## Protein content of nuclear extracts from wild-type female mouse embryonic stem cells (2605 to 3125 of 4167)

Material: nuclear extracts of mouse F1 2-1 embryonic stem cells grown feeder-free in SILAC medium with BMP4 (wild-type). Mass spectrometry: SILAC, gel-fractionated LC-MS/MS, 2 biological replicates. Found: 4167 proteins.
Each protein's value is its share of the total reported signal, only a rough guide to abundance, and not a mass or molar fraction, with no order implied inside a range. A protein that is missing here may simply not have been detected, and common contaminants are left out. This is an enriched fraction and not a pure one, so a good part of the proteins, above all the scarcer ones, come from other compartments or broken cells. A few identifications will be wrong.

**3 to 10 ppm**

| Gene name | Name |
| --- | --- |
| 2410002F23Rik | RIKEN cDNA 2410002F23 gene |
| 2700097O09Rik | RIKEN cDNA 2700097O09 gene |
| A430005L14Rik | UPF0688 protein C1orf174 homolog |
| Aacs | Acetoacetyl-CoA synthetase |
| Abcb6 | ATP-binding cassette sub-family B member 6 |
| Abcd3 | ATP-binding cassette sub-family D member 3 |
| Abr | Active breakpoint cluster region-related protein |
| Abt1 | Activator of basal transcription 1 |
| Acacb | Acetyl-CoA carboxylase 2 |
| Acad9 | Complex I assembly factor ACAD9, mitochondrial |
| Acadsb | Short/branched chain specific acyl-CoA dehydrogenase, mitochondrial |
| Acat1 | Acetyl-CoA acetyltransferase, mitochondrial |
| Acbd3 | Golgi resident protein GCP60 |
| Acot13 | Acyl-coenzyme A thioesterase 13 |
| Adnp | Activity-dependent neuroprotector homeobox protein |
| Agps | Alkyldihydroxyacetonephosphate synthase, peroxisomal |
| Akap13 | A-kinase anchor protein 13 |
| Akr1b10 | aldose reductase |
| Aldh6a1 | Methylmalonate-semialdehyde/malonate-semialdehyde dehydrogenase [acylating], mitochondrial |
| Aldoc | Fructose-bisphosphate aldolase C |
| Anapc4 | Anaphase-promoting complex subunit 4 |
| Anapc5 | Anaphase-promoting complex subunit 5 |
| Anpep | Aminopeptidase N |
| Ap3m1 | AP-3 complex subunit mu-1 |
| Apaf1 | Apoptotic protease-activating factor 1 |
| Appl1 | DCC-interacting protein 13-alpha |
| Araf | Serine/threonine-protein kinase A-Raf |
| Arap1 | Arf-GAP with Rho-GAP domain, ANK repeat and PH domain-containing protein 1 |
| Arfgef1 | Brefeldin A-inhibited guanine nucleotide-exchange protein 1 |
| Arglu1 | Arginine and glutamate-rich protein 1 |
| Arhgap12 | Rho GTPase-activating protein 12 |
| Arhgap32 | Rho GTPase-activating protein 32 |
| Arih2 | E3 ubiquitin-protein ligase ARIH2 |
| Arl6 | ADP-ribosylation factor-like protein 6 |
| Armc6 | Armadillo repeat-containing protein 6 |
| Armt1 | Damage-control phosphatase ARMT1 |
| Arrb2 | Beta-arrestin-2 |
| Aspm | Abnormal spindle-like microcephaly-associated protein homolog |
| Asrgl1 | Isoaspartyl peptidase/L-asparaginase |
| Atg3 | Ubiquitin-like-conjugating enzyme ATG3 |
| Atp5f1d | ATP synthase F(1) complex subunit delta, mitochondrial |
| Atp5mf | ATP synthase F(0) complex subunit f, mitochondrial |
| Atp5mg | ATP synthase F(0) complex subunit g, mitochondrial |
| Atpaf2 | ATP synthase mitochondrial F1 complex assembly factor 2 |
| Aurkc | Aurora kinase C |
| Babam2 | BRISC and BRCA1-A complex member 2 |
| Banp | Protein BANP |
| Baz2a | Bromodomain adjacent to zinc finger domain protein 2A |
| Bcam | Basal cell adhesion molecule |
| Bcas3 | BCAS3 microtubule associated cell migration factor |
| Bckdha | 2-oxoisovalerate dehydrogenase subunit alpha, mitochondrial |
| Bcor | BCL-6 corepressor |
| Bex4 | Protein BEX4 |
| Bin2 | Bridging integrator 2 |
| Bod1l | Biorientation of chromosomes in cell division protein 1-like 1 |
| Brat1 | Integrator complex assembly factor BRAT1 |
| Cactin | Splicing factor Cactin |
| Cald1 | Caldesmon 1 |
| Camk2b | Calcium/calmodulin-dependent protein kinase type II subunit beta |
| Camk2g | Calcium/calmodulin-dependent protein kinase type II subunit gamma |
| Capg | Macrophage-capping protein |
| Casz1 | Zinc finger protein castor homolog 1 |
| Cbx7 | Chromobox protein homolog 7 |
| Cc2d1b | Coiled-coil and C2 domain-containing protein 1B |
| Ccdc134 | Coiled-coil domain-containing protein 134 |
| Ccdc25 | Coiled-coil domain-containing protein 25 |
| Ccdc6 | Coiled-coil domain-containing protein 6 |
| Ccnl1 | Cyclin-L1 |
| Ccs | Copper chaperone for superoxide dismutase |
| Cd9 | CD9 antigen |
| Cdan1 | Codanin-1 |
| Cdc20 | Cell division cycle protein 20 homolog |
| Cdkn2aip | CDKN2A-interacting protein |
| Cds2 | Phosphatidate cytidylyltransferase 2 |
| Cenpp | Centromere protein P |
| Cetn3 | Centrin-3 |
| Cgn | Cingulin |
| Champ1 | Chromosome alignment-maintaining phosphoprotein 1 |
| Chchd4 | Mitochondrial intermembrane space import and assembly protein 40 |
| Chchd5 | Coiled-coil-helix-coiled-coil-helix domain-containing protein 5 |
| Chka | Choline kinase alpha |
| Chm | Rab proteins geranylgeranyltransferase component A 1 |
| Chrac1 | Chromatin accessibility complex protein 1 |
| Chtf18 | Chromosome transmission fidelity protein 18 homolog |
| Ciao1 | Probable cytosolic iron-sulfur protein assembly protein CIAO1 |
| Ckap4 | Cytoskeleton-associated protein 4 |
| Clasp2 | CLIP-associating protein 2 |
| Cmtr1 | Cap-specific mRNA (nucleoside-2'-O-)-methyltransferase 1 |
| Cnpy3 | Protein canopy homolog 3 |
| Cobl | Protein cordon-bleu |
| Commd3 | COMM domain-containing protein 3 |
| Commd4 | COMM domain-containing protein 4 |
| Commd5 | COMM domain-containing protein 5 |
| Commd9 | COMM domain-containing protein 9 |
| Comt | Catechol O-methyltransferase |
| Coro2b | Coronin-2B |
| Cox17 | Cytochrome c oxidase copper chaperone |
| Cox6b1 | Cytochrome c oxidase subunit 6B1 |
| Cradd | Death domain-containing protein CRADD |
| Crcp | DNA-directed RNA polymerase III subunit RPC9 |
| Crnkl1 | Crooked neck-like protein 1 |
| Crtap | Cartilage-associated protein |
| Cryz | Quinone oxidoreductase |
| Cryzl1 | Quinone oxidoreductase-like protein 1 |
| Csad | Cysteine sulfinic acid decarboxylase |
| Ctu2 | Cytoplasmic tRNA 2-thiolation protein 2 |
| Cuta | Protein CutA |
| Cwc15 | Spliceosome-associated protein CWC15 homolog |
| Cwf19l1 | CWF19-like protein 1 |
| Cyct | Cytochrome c, testis-specific |
| Dap3 | Small ribosomal subunit protein mS29 |
| Daxx | Death domain-associated protein 6 |
| Dcaf7 | DDB1- and CUL4-associated factor 7 |
| Dcp1a | mRNA-decapping enzyme 1A |
| Dctn4 | Dynactin subunit 4 |
| Dctn5 | Dynactin subunit 5 |
| Dcxr | L-xylulose reductase |
| Dda1 | DET1- and DDB1-associated protein 1 |
| Degs1 | Sphingolipid delta(4)-desaturase DES1 |
| Dgcr8 | Microprocessor complex subunit DGCR8 |
| Dhcr24 | Delta(24)-sterol reductase |
| Dhx40 | Probable ATP-dependent RNA helicase DHX40 |
| Diaph3 | Protein diaphanous homolog 3 |
| Dlg1 | Disks large homolog 1 |
| Dmd | Dystrophin |
| Dmxl1 | DmX-like protein 1 |
| Dnaja3 | DnaJ homolog subfamily A member 3, mitochondrial |
| Dnajc19 | Mitochondrial import inner membrane translocase subunit TIM14 |
| Dnttip2 | Deoxynucleotidyltransferase terminal-interacting protein 2 |
| Dock1 | Dedicator of cytokinesis protein 1 |
| Dpm1 | Dolichol-phosphate mannosyltransferase subunit 1 |
| Dpp7 | Dipeptidyl peptidase 2 |
| Dpysl4 | Dihydropyrimidinase-related protein 4 |
| Dtd1 | D-aminoacyl-tRNA deacylase 1 |
| Dusp3 | Dual specificity protein phosphatase 3 |
| Ech1 | Delta(3,5)-Delta(2,4)-dienoyl-CoA isomerase, mitochondrial |
| Ect2 | Protein ECT2 |
| Eea1 | Early endosome antigen 1 |
| Eef1akmt1 | EEF1A lysine methyltransferase 1 |
| Ehd3 | EH domain-containing protein 3 |
| Eif4ebp1 | Eukaryotic translation initiation factor 4E-binding protein 1 |
| Eipr1 | EARP and GARP complex-interacting protein 1 |
| Elovl1 | Very long chain fatty acid elongase 1 |
| Elp6 | Elongator complex protein 6 |
| Ep300 | Histone acetyltransferase p300 |
| Eps15 | Epidermal growth factor receptor substrate 15 |
| Eps15l1 | Epidermal growth factor receptor substrate 15-like 1 |
| Eral1 | GTPase Era, mitochondrial |
| Erc1 | ELKS/Rab6-interacting/CAST family member 1 |
| Ercc2 | General transcription and DNA repair factor IIH helicase subunit XPD |
| Ercc4 | DNA repair endonuclease XPF |
| Exoc2 | Exocyst complex component 2 |
| Exoc4 | Exocyst complex component 4 |
| Exoc6b | Exocyst complex component 6B |
| Exoc7 | Exocyst complex component 7 |
| Exosc1 | Exosome complex component CSL4 |
| Fam114a2 | Protein FAM114A2 |
| Fcho2 | F-BAR domain only protein 2 |
| Fgf4 | Fibroblast growth factor 4 |
| Firrm | FIGNL1-interacting regulator of recombination and mitosis |
| Flii | Protein flightless-1 homolog |
| Foxp4 | Forkhead box protein P4 |
| Fyco1 | FYVE and coiled-coil domain-containing protein 1 |
| Gale | UDP-glucose 4-epimerase |
| Galk2 | N-acetylgalactosamine kinase |
| Galm | Galactose mutarotase |
| Galt | Galactose-1-phosphate uridylyltransferase |
| Gatad2b | Transcriptional repressor p66-beta |
| Gcc2 | GRIP and coiled-coil domain-containing protein 2 |
| Gfer | FAD-linked sulfhydryl oxidase ALR |
| Gigyf1 | GRB10-interacting GYF protein 1 |
| Gins1 | DNA replication complex GINS protein PSF1 |
| Glb1 | Beta-galactosidase |
| Gmnn | Geminin |
| Gon4l | GON-4-like protein |
| Grb7 | Growth factor receptor-bound protein 7 |
| Grcc10 | Protein C10 |
| Grpel2 | GrpE protein homolog 2, mitochondrial |
| Grsf1 | G-rich sequence factor 1 |
| Gtf2h2 | General transcription factor IIH subunit 2 |
| Gtse1 | G2 and S phase-expressed protein 1 |
| H1-0 | Histone H1.0 |
| Hagh | Hydroxyacylglutathione hydrolase, mitochondrial |
| Haus2 | HAUS augmin-like complex subunit 2 |
| Haus3 | HAUS augmin-like complex subunit 3 |
| Hdhd2 | Haloacid dehalogenase-like hydrolase domain-containing protein 2 |
| Hdhd5 | Haloacid dehalogenase-like hydrolase domain-containing 5 |
| Heatr5a | HEAT repeat-containing protein 5A |
| Hic2 | Hypermethylated in cancer 2 protein |
| Hirip3 | HIRA-interacting protein 3 |
| Hltf | Helicase-like transcription factor |
| Hsd17b12 | Very-long-chain 3-oxoacyl-CoA reductase |
| Hsd17b4 | Peroxisomal multifunctional enzyme type 2 |
| Hspa1a/Hspa1b | Heat shock 70 kDa protein 1A |
| Ice1 | Little elongation complex subunit 1 |
| Ice2 | Little elongation complex subunit 2 |
| Ifi30 | Gamma-interferon-inducible lysosomal thiol reductase |
| Ift20 | Intraflagellar transport protein 20 homolog |
| Ilk | Scaffold protein ILK |
| Imp4 | U3 small nucleolar ribonucleoprotein protein IMP4 |
| Incenp | Inner centromere protein |
| Ing1 | Inhibitor of growth protein 1 |
| Ing2 | Inhibitor of growth protein 2 |
| Ino80c | INO80 complex subunit C |
| Inpp5d | Phosphatidylinositol 3,4,5-trisphosphate 5-phosphatase 1 |
| Ints10 | Integrator complex subunit 10 |
| IntS13 | Integrator complex subunit 13 |
| Ints14 | Integrator complex subunit 14 |
| Ints5 | Integrator complex subunit 5 |
| Ints8 | Integrator complex subunit 8 |
| Iqgap3 | IQ motif containing GTPase activating protein 3 |
| Itgb1 | Integrin beta-1 |
| Jmjd1c | Probable JmjC domain-containing histone demethylation protein 2C |
| Jmjd6 | Bifunctional arginine demethylase and lysyl-hydroxylase JMJD6 |
| Kansl3 | KAT8 regulatory NSL complex subunit 3 |
| Kat6b | Histone acetyltransferase KAT6B |
| Kdm4c | Lysine-specific demethylase 4C |
| Kdm6a | Lysine-specific demethylase 6A |
| Kif1b | Kinesin-like protein KIF1B |
| Klf4 | Krueppel-like factor 4 |
| Klhdc4 | Kelch domain-containing protein 4 |
| Klhl13/Klhl9 | Kelch-like protein 13 |
| Krr1 | KRR1 small subunit processome component homolog |
| Kti12 | Protein KTI12 homolog |
| L2hgdh | L-2-hydroxyglutarate dehydrogenase, mitochondrial |
| L3mbtl3 | Lethal(3)malignant brain tumor-like protein 3 |
| Lamp1 | Lysosome-associated membrane glycoprotein 1 |
| Lamp2 | Lysosome-associated membrane glycoprotein 2 |
| Lbr | Delta(14)-sterol reductase LBR |
| Lhpp | Phospholysine phosphohistidine inorganic pyrophosphate phosphatase |
| Lipa | Lysosomal acid lipase/cholesteryl ester hydrolase |
| Llgl1 | Lethal(2) giant larvae protein homolog 1 |
| Lrch2 | Leucine-rich repeat and calponin homology domain-containing protein 2 |
| Lsm14a | Protein LSM14 homolog A |
| Ltv1 | Protein LTV1 homolog |
| Mad2l1bp | MAD2L1-binding protein |
| Map2k4 | Dual specificity mitogen-activated protein kinase kinase 4 |
| Map2k6 | Dual specificity mitogen-activated protein kinase kinase 6 |
| Map2k7 | Dual specificity mitogen-activated protein kinase kinase 7 |
| Mapk3 | Mitogen-activated protein kinase 3 |
| Marcksl1 | MARCKS-related protein |
| Mark2 | Serine/threonine-protein kinase MARK2 |
| Maz | Myc-associated zinc finger protein |
| Mcee | Methylmalonyl-CoA epimerase, mitochondrial |
| Med10 | Mediator of RNA polymerase II transcription subunit 10 |
| Med12 | Mediator of RNA polymerase II transcription subunit 12 |
| Med20 | Mediator of RNA polymerase II transcription subunit 20 |
| Med22 | Mediator of RNA polymerase II transcription subunit 22 |
| Med24 | Mediator of RNA polymerase II transcription subunit 24 |
| Med25 | Mediator of RNA polymerase II transcription subunit 25 |
| Med27 | Mediator of RNA polymerase II transcription subunit 27 |
| Med8 | Mediator of RNA polymerase II transcription subunit 8 |
| Men1 | Menin |
| Mfap1 | Microfibrillar-associated protein 1 |
| Mfge8 | Lactadherin |
| Mical1 | [F-actin]-monooxygenase MICAL1 |
| Mindy3 | Ubiquitin carboxyl-terminal hydrolase MINDY-3 |
| Minpp1 | Multiple inositol polyphosphate phosphatase 1 |
| Mitd1 | MIT domain-containing protein 1 |
| Mkrn1/Mkrn3 | E3 ubiquitin-protein ligase makorin-1 |
| Mme | Neprilysin |
| Mnt | Max-binding protein MNT |
| Mob4 | MOB-like protein phocein |
| Morc1 | MORC family CW-type zinc finger protein 1 |
| Morc2a | ATPase MORC2A |
| Mpdu1 | Mannose-P-dolichol utilization defect 1 protein |
| Mpg | DNA-3-methyladenine glycosylase |
| Mphosph10 | U3 small nucleolar ribonucleoprotein protein MPP10 |
| Mpi | Mannose-6-phosphate isomerase |
| Mreg | Melanoregulin |
| Mrpl21 | Large ribosomal subunit protein bL21m |
| Mrpl44 | Large ribosomal subunit protein mL44 |
| Mrpl46 | Large ribosomal subunit protein mL46 |
| Mrpl49 | Large ribosomal subunit protein mL49 |
| Mrpl9 | Large ribosomal subunit protein bL9m |
| Mrps10 | Small ribosomal subunit protein uS10m |
| Mrps15 | Small ribosomal subunit protein uS15m |
| Mrps21 | Small ribosomal subunit protein bS21m |
| Mrps26 | Small ribosomal subunit protein mS26 |
| Mrps31 | Small ribosomal subunit protein mS31 |
| Mrps34 | Small ribosomal subunit protein mS34 |
| Mrps9 | Small ribosomal subunit protein uS9m |
| Mtg1 | Mitochondrial ribosome-associated GTPase 1 |
| Mtmr7 | Phosphatidylinositol-3-phosphate phosphatase MTMR7 |
| Mtpn | Myotrophin |
| Mvd | Diphosphomevalonate decarboxylase |
| Mycbp2 | E3 ubiquitin-protein ligase MYCBP2 |
| Myl1/Myl3 | Myosin light chain 1/3, skeletal muscle isoform |
| Myo1e | Unconventional myosin-Ie |
| Naa11 | N-alpha-acetyltransferase 11 |
| Nacc1 | Nucleus accumbens-associated protein 1 |
| Napg | Gamma-soluble NSF attachment protein |
| Nccrp1 | F-box only protein 50 |
| Ncln | BOS complex subunit NCLN |
| Ncoa3 | Nuclear receptor coactivator 3 |
| Ncor1 | Nuclear receptor corepressor 1 |
| Ndc1 | Nucleoporin NDC1 |
| Ndel1 | Nuclear distribution protein nudE-like 1 |
| Ndufv2 | NADH dehydrogenase [ubiquinone] flavoprotein 2, mitochondrial |
| Nfrkb | Nuclear factor related to kappa-B-binding protein |
| Nid1 | Nidogen-1 |
| Nom1 | Nucleolar MIF4G domain-containing protein 1 |
| Nr2c2ap | Nuclear receptor 2C2-associated protein |
| Nsdhl | Sterol-4-alpha-carboxylate 3-dehydrogenase, decarboxylating |
| Nsmce4a | Non-structural maintenance of chromosomes element 4 |
| Nt5c3b | 7-methylguanosine phosphate-specific 5'-nucleotidase |
| Nt5dc2 | 5'-nucleotidase domain containing 2 |
| Nucb1 | Nucleobindin-1 |
| Nudt14 | Uridine diphosphate glucose pyrophosphatase NUDT14 |
| Nudt3 | Diphosphoinositol polyphosphate phosphohydrolase 1 |
| Nudt4 | Diphosphoinositol polyphosphate phosphohydrolase 2 |
| Nup62cl | Nucleoporin 62 C-terminal like |
| Odf2 | Outer dense fiber protein 2 |
| Ooep | Oocyte-expressed protein homolog |
| Ovca2 | Esterase OVCA2 |
| P4ha1 | Prolyl 4-hydroxylase subunit alpha-1 |
| Pank4 | 4'-phosphopantetheine phosphatase |
| Paox | Peroxisomal N(1)-acetyl-spermine/spermidine oxidase |
| Parn | Poly(A)-specific ribonuclease PARN |
| Pcf11 | Pre-mRNA cleavage complex 2 protein Pcf11 |
| Pcgf1 | Polycomb group RING finger protein 1 |
| Pde6d | Retinal rod rhodopsin-sensitive cGMP 3',5'-cyclic phosphodiesterase subunit delta |
| Pdk1 | [Pyruvate dehydrogenase (acetyl-transferring)] kinase isozyme 1, mitochondrial |
| Pdlim5 | PDZ and LIM domain protein 5 |
| Pdxp | Chronophin |
| Pdzd11 | PDZ domain-containing protein 11 |
| Pgm1 | Phosphoglucomutase-1 |
| Pgrmc1 | Membrane-associated progesterone receptor component 1 |
| Phax | Phosphorylated adapter RNA export protein |
| Pias2 | E3 SUMO-protein ligase PIAS2 |
| Pikfyve | 1-phosphatidylinositol 3-phosphate 5-kinase |
| Pip4k2b | Phosphatidylinositol 5-phosphate 4-kinase type-2 beta |
| Pithd1 | PITH domain-containing protein 1 |
| Pitpna | Phosphatidylinositol transfer protein alpha isoform |
| Pkn2 | Serine/threonine-protein kinase N2 |
| Plaat3 | Phospholipase A and acyltransferase 3 |
| Plekha7 | Pleckstrin homology domain-containing family A member 7 |
| Plekhf1 | Pleckstrin homology domain-containing family F member 1 |
| Plod1 | Procollagen-lysine,2-oxoglutarate 5-dioxygenase 1 |
| Plod3 | Multifunctional procollagen lysine hydroxylase and glycosyltransferase LH3 |
| Plp2 | Proteolipid protein 2 |
| Plxna1 | Plexin-A1 |
| Pnma6e | PNMA family member 6E |
| Poglut2 | Protein O-glucosyltransferase 2 |
| Pogz | Pogo transposable element with ZNF domain |
| Polb | DNA polymerase beta |
| Pole4 | DNA polymerase epsilon subunit 4 |
| Polr1g | DNA-directed RNA polymerase I subunit RPA34 |
| Pomp | Proteasome maturation protein |
| Pop4 | Ribonuclease P protein subunit p29 |
| Ppm1a | Protein phosphatase 1A |
| Ppm1f | Protein phosphatase 1F |
| Ppme1 | Protein phosphatase methylesterase 1 |
| Ppp2r5a | Serine/threonine-protein phosphatase 2A 56 kDa regulatory subunit alpha isoform |
| Ppp2r5e | Serine/threonine-protein phosphatase 2A 56 kDa regulatory subunit epsilon isoform |
| Ppp4r2 | Serine/threonine-protein phosphatase 4 regulatory subunit 2 |
| Ppp4r3b | Serine/threonine-protein phosphatase 4 regulatory subunit 3B |
| Ppp6r2 | Serine/threonine-protein phosphatase 6 regulatory subunit 2 |
| Pqbp1 | Polyglutamine-binding protein 1 |
| Prkar1a | cAMP-dependent protein kinase type I-alpha regulatory subunit |
| Prmt7 | Protein arginine N-methyltransferase 7 |
| Prorp | Mitochondrial ribonuclease P catalytic subunit |
| Prpf39 | Pre-mRNA-processing factor 39 |
| Prr12 | Proline-rich protein 12 |
| Prrc1 | Protein PRRC1 |
| Psmb10 | Proteasome subunit beta type-10 |
| Psmd9 | 26S proteasome non-ATPase regulatory subunit 9 |
| Ptges2 | Prostaglandin E synthase 2 |
| Pum1 | Pumilio homolog 1 |
| Purb | Transcriptional regulator protein Pur-beta |
| Pus1 | Pseudouridylate synthase 1 homolog |
| Pwwp3a | PWWP domain-containing DNA repair factor 3A |
| Q922M7 | Ashwin |
| Qtrt2 | Queuine tRNA-ribosyltransferase accessory subunit 2 |
| Rab8a | Ras-related protein Rab-8A |
| Rabif | Guanine nucleotide exchange factor MSS4 |
| Racgap1 | Rac GTPase-activating protein 1 |
| Rad1 | Cell cycle checkpoint protein RAD1 |
| Rad21 | Double-strand-break repair protein rad21 homolog |
| Rars2 | Probable arginine--tRNA ligase, mitochondrial |
| Rbbp9 | Serine hydrolase RBBP9 |
| Rbfox2/Rbfox1 | RNA binding protein fox-1 homolog 2 |
| Rbis | Ribosomal biogenesis factor |
| Rbm12b2/Rbm12b1 | RNA-binding protein 12B-B |
| Rbm33 | RNA-binding protein 33 |
| Rbm38/Rbm24 | RNA-binding protein 38 |
| Rbm5 | RNA-binding protein 5 |
| Rbm6 | RNA binding motif protein 6 |
| Rbmx2 | RNA-binding motif protein, X-linked 2 |
| Rcn2 | Reticulocalbin-2 |
| Rcn3 | Reticulocalbin-3 |
| Reep6 | Receptor expression-enhancing protein 6 |
| Reps1 | RalBP1-associated Eps domain-containing protein 1 |
| Rfx2 | DNA-binding protein RFX2 |
| Rheb | GTP-binding protein Rheb |
| Rimoc1 | RAB7A-interacting MON1-CCZ1 complex subunit 1 |
| Riok2 | Serine/threonine-protein kinase RIO2 |
| Riox1 | Ribosomal oxygenase 1 |
| Rnf17 | RING finger protein 17 |
| Rnf181 | E3 ubiquitin-protein ligase RNF181 |
| Rnf40 | E3 ubiquitin-protein ligase BRE1B |
| Rngtt | mRNA-capping enzyme |
| Rnpep | Aminopeptidase B |
| Rprd2 | Regulation of nuclear pre-mRNA domain-containing protein 2 |
| Rptor | Regulatory-associated protein of mTOR |
| Rpusd2 | Pseudouridylate synthase RPUSD2 |
| Rraga/Rragb | Ras-related GTP-binding protein A |
| Rreb1 | Ras-responsive element-binding protein 1 |
| Rrn3 | RNA polymerase I-specific transcription initiation factor RRN3 |
| Rrp36 | Ribosomal RNA processing protein 36 homolog |
| Sap130 | Histone deacetylase complex subunit SAP130 |
| Sap30l | Histone deacetylase complex subunit SAP30L |
| Sbf1 | Myotubularin-related protein 5 |
| Sdad1 | Protein SDA1 homolog |
| Sdhb | Succinate dehydrogenase [ubiquinone] iron-sulfur subunit, mitochondrial |
| Sec61b | Protein transport protein Sec61 subunit beta |
| Sec61g | Protein transport protein Sec61 subunit gamma |
| Septin6 | Septin-6 |
| Setd2 | Histone-lysine N-methyltransferase SETD2 |
| Setx | Probable helicase senataxin |
| Sfswap | Splicing factor, suppressor of white-apricot homolog |
| Sh3bgrl | Adapter Sh3bgrl |
| Ska1 | SKA complex subunit 1 |
| Slc12a7 | Solute carrier family 12 member 7 |
| Slc25a13 | Electrogenic aspartate/glutamate antiporter SLC25A13, mitochondrial |
| Slc25a4 | ADP/ATP translocase 1 |
| Slc29a1 | Equilibrative nucleoside transporter 1 |
| Slc4a7 | Sodium bicarbonate cotransporter 3 |
| Slirp | SRA stem-loop-interacting RNA-binding protein, mitochondrial |
| Smad2/Smad3 | Mothers against decapentaplegic homolog 2 |
| Smad4 | Mothers against decapentaplegic homolog 4 |
| Smc5 | Structural maintenance of chromosomes protein 5 |
| Smg8 | Nonsense-mediated mRNA decay factor SMG8 |
| Smn1 | Survival motor neuron protein |
| Smpdl3b | Acid sphingomyelinase-like phosphodiesterase 3b |
| Smurf1 | E3 ubiquitin-protein ligase SMURF1 |
| Snap29 | Synaptosomal-associated protein 29 |
| Snf8 | Vacuolar-sorting protein SNF8 |
| Snip1 | Smad nuclear-interacting protein 1 |
| Spag5 | Sperm-associated antigen 5 |
| Spats2 | Spermatogenesis-associated serine-rich protein 2 |
| Srxn1 | Sulfiredoxin-1 |
| Stau1 | Double-stranded RNA-binding protein Staufen homolog 1 |
| Stn1 | CST complex subunit STN1 |
| Strbp | Spermatid perinuclear RNA-binding protein |
| Svil | Supervillin |
| Syf2 | Pre-mRNA-splicing factor SYF2 |
| Szt2 | KICSTOR complex protein SZT2 |
| Taco1 | Translational activator of cytochrome c oxidase 1 |
| Taf13 | Transcription initiation factor TFIID subunit 13 |
| Taf6 | Transcription initiation factor TFIID subunit 6 |
| Tagln3 | Transgelin-3 |
| Tbc1d1 | TBC1 domain family member 1 |
| Tbce | Tubulin-specific chaperone E |
| Tbk1 | Serine/threonine-protein kinase TBK1 |
| Tbl1xr1 | F-box-like/WD repeat-containing protein TBL1XR1 |
| Tcea3 | Transcription elongation factor A protein 3 |
| Telo2 | Telomere length regulation protein TEL2 homolog |
| Tex30 | Testis-expressed protein 30 |
| Tfb1m | Dimethyladenosine transferase 1, mitochondrial |
| Ticrr | Treslin |
| Tm9sf4 | Transmembrane 9 superfamily member 4 |
| Tmem33 | Transmembrane protein 33 |
| Tmsb10/Tmsb4x | Thymosin beta-10 |
| Tnfaip8 | Tumor necrosis factor alpha-induced protein 8 |
| Tollip | Toll-interacting protein |
| Tor1b | Torsin-1B |
| Traf4 | TNF receptor-associated factor 4 |
| Trappc4 | Trafficking protein particle complex subunit 4 |
| Trappc5 | Trafficking protein particle complex subunit 5 |
| Triml2 | Tripartite motif family-like 2 |
| Trip11 | Thyroid hormone receptor interactor 11 |
| Trmt10c | tRNA methyltransferase 10 homolog C |
| Trmt2a | tRNA (uracil-5-)-methyltransferase homolog A |
| Tsc2 | Tuberin |
| Tsen34 | tRNA-splicing endonuclease subunit Sen34 |
| Tsg101 | Tumor susceptibility gene 101 protein |
| Ttc33 | Tetratricopeptide repeat protein 33 |
| Tti1 | TELO2-interacting protein 1 homolog |
| Txlna | Alpha-taxilin |
| Txnip | Thioredoxin-interacting protein |
| Uap1 | UDP-N-acetylhexosamine pyrophosphorylase |
| Ube2r2 | Ubiquitin-conjugating enzyme E2 R2 |
| Ube2v1 | Ubiquitin-conjugating enzyme E2 variant 1 |
| Ube2z | Ubiquitin-conjugating enzyme E2 Z |
| Ubl5 | Ubiquitin-like protein 5 |
| Ubp1 | Upstream-binding protein 1 |
| Ufm1 | Ubiquitin-fold modifier 1 |
| Ulk1 | Serine/threonine-protein kinase ULK1 |
| Upf3b | UPF3 regulator of nonsense transcripts homolog B (yeast) |
| Uqcrc1 | Cytochrome b-c1 complex subunit 1, mitochondrial |
| Urm1 | Ubiquitin-related modifier 1 |
| Usp3 | Ubiquitin carboxyl-terminal hydrolase 3 |
| Usp36 | Ubiquitin carboxyl-terminal hydrolase 36 |
| Utp15 | U3 small nucleolar RNA-associated protein 15 homolog |
| Vim | Vimentin |
| Vps13c | Intermembrane lipid transfer protein VPS13C |
| Vps35l | VPS35 endosomal protein-sorting factor-like |
| Vps36 | Vacuolar protein-sorting-associated protein 36 |
| Wasf2 | Actin-binding protein WASF2 |
| Washc3 | WASH complex subunit 3 |
| Wbp2 | WW domain-binding protein 2 |
| Wdr26 | WD repeat-containing protein 26 |
| Wdr4 | tRNA (guanine-N(7)-)-methyltransferase non-catalytic subunit WDR4 |
| Wdr44 | WD repeat-containing protein 44 |
| Wdr45b | WD repeat domain phosphoinositide-interacting protein 3 |
| Wdr55 | WD repeat-containing protein 55 |
| Wdr6 | tRNA (34-2'-O)-methyltransferase regulator WDR6 |
| Wdr74 | WD repeat-containing protein 74 |
| Wdr76 | WD repeat-containing protein 76 |
| Wwc2 | Protein WWC2 |
| Wwp2 | NEDD4-like E3 ubiquitin-protein ligase WWP2 |
| Yrdc | Threonylcarbamoyl-AMP synthase |
| Zbtb44 | Zinc finger and BTB domain-containing protein 44 |
| Zc3hav1 | Zinc finger CCCH-type antiviral protein 1 |
| Zcchc3 | Zinc finger CCHC domain-containing protein 3 |
| Zfc3h1 | Zinc finger, C3H1-type containing |
| Zfp217 | Zinc finger protein 217 |
| Znf281 | Zinc finger protein 281 |
| Znf593 | Zinc finger protein 593 |
| Znf598 | E3 ubiquitin-protein ligase ZNF598 |